**Glyatl1 – Glycine N-acyltransferase-like protein, Rattus norvegicus**

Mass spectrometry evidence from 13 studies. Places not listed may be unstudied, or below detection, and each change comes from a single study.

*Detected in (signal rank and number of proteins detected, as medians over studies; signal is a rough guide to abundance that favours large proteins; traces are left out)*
- liver | rank 240 of 3500 (9 studies, middle half 200 to 330)
- primary hepatocytes | rank 210 of 2200 (1 study)
- kidney tubules | rank 650 of 5900 (1 study)
- liver microtissues | rank 390 of 880 (1 study)
- glomerulus | rank 1000 of 6200 (1 study)
- kidney | rank 2200 of 7300 (3 studies, 1200 to 2700)

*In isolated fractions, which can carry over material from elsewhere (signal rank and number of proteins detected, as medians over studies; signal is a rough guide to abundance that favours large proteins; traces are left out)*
- primary hepatocytes, culture medium | rank 210 of 720 (1 study)

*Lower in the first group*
- liver of adult female Wistar rats; pregnancy (day 18 of gestation) vs non-pregnant: 1.6-fold (n=7)

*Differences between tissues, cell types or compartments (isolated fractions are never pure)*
- Rattus norvegicus; brain vs liver: quantified only in liver (n=3)
- Rattus norvegicus; kidney vs liver: 7.3-fold lower (n=3)
- Rattus norvegicus; tubules vs glomeruli, after ex vivo perifusion: 2.8-fold higher (n=3)
- Rattus norvegicus; testis vs liver: quantified only in liver (n=3)